Title: Neurospora crassa NCU10053 – thymidylate synthase

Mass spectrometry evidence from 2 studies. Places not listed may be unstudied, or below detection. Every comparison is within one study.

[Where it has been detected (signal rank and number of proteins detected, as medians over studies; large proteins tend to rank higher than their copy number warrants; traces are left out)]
• cultured cells [rank 1200 of 2800 (1 study)]
• mycelium [rank 1600 of 3600 (1 study)]
• conidia [rank 1800 of 3600 (1 study)]